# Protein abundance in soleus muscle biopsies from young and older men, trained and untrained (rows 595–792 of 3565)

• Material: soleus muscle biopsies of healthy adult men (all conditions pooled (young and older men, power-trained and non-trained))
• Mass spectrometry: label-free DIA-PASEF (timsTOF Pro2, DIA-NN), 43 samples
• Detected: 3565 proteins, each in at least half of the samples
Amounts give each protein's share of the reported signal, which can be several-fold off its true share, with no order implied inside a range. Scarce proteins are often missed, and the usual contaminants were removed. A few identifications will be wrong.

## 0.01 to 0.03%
• A2M
• AARS1
• ABHD10
• ABLIM2
• ACAD8
• ACADSB
• ACOT9
• ACY1
• ADH5
• ADHFE1
• ADIPOQ
• AK2
• AKR7A2
• ALDH1L1
• ANP32A
• AOC3
• APOD
• APOH
• APOO
• APRT
• ARG1
• ARHGAP10
• ASPN
• ASS1
• ATAD1
• ATIC
• AUH
• BCAP31
• CALD1
• CALR
• CALU
• CAMK2G
• CAP1
• CAPN2
• CBR1
• CCT2
• CCT5
• CCT8
• CES2
• CFL1
• CHMP1B
• CLNS1A
• CMYA5
• COL15A1
• COL4A2
• COX7C
• CPA3
• CYB5B
• CYRIB
• CZIB
• DBT
• DDX1
• DDX6
• DENR
• DHRS7
• DNAJA2
• DNM1L
• DNPEP
• DPP3
• DPYSL2
• DTNA
• ECHDC3
• EEF1B2
• EIF3J
• EIF3K
• EIF4A2
• EIF4G1
• ELOC
• EPM2A
• ERLIN2
• FBN1
• FITM1
• FKBP1A
• FN1
• GALM
• GET3
• GGCT
• GNAI2
• GPD2
• GSTT1
• HDHD5
• HEBP2
• HMGB1
• HNRNPD
• HSD17B12
• HSP90B1
• HSPB2
• HSPE1
• IGF2R
• ILK
• ITGB1
• JUP
• KNG1
• KPNA3
• L2HGDH
• LAMA2
• LAMB2
• LANCL1
• LRBA
• LRRC20
• LYRM7
• MAP2K6
• MAPK12
• MCU
• MECR
• MGST3
• MPI
• MT-CYB
• MT-ND5
• MYBPH
• MYH11
• MYH3
• NAP1L4
• NAPA
• NCL
• NDUFS8
• NEDD8
• NEXN
• NPM1
• OXCT1
• OXSR1
• PA2G4
• PABPC4
• PDAP1
• PDCD6IP
• PDIA6
• PGD
• PGP
• PHKA1
• PHKB
• PHKG1
• PPA2
• PPP3CB
• PRKAA2
• PRKAB2
• PRKG1
• PRXL2A
• PSAP
• PSMA3
• PSMB1
• PSMC1
• PSMC3
• PSMC5
• PSMC6
• PSMD11
• PSMD12
• PSMD2
• PSMD4
• PSMD6
• PSMD7
• PSME1
• PTGES2
• RAC1
• RAP1A
• RPL12
• RPL13
• RPL17
• RPL4
• RPL5
• RPL7
• RPS11
• RPS12
• RPS13
• RPS15A
• RPS19
• RPS2
• RPS3A
• RPS4X
• RPS5
• RPS7
• RPSA
• SERPINB1
• SGCA
• SLC25A20
• SLIRP
• SMC1A
• SMTN
• SMTNL2
• SPRYD4
• SPTB
• STOM
• SVIL
• SYNE2
• TALDO1
• TCP1
• TFAM
• TLN1
• TMEM109
• TMEM143
• TMOD1
• TNXB
• TOM1
• TOMM70
• TSFM
• VAPB
• VAT1
• VTN
• WARS1